**ZEAMMB73_Zm00001d034865 – Pentatricopeptide repeat-containing protein mitochondrial in Zea mays**

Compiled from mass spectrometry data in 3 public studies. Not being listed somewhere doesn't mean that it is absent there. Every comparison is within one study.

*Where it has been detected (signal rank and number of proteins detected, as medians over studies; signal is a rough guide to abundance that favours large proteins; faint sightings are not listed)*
• leaf (Zea mays with Bipolaris maydis): no. 260 of 680 (1 study)
• leaf: no. 1000 of 1700 (1 study)

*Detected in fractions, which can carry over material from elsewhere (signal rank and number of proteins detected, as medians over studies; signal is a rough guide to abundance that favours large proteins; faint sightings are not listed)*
• leaf, depleted of abundant proteins: no. 180 of 2100 (1 study)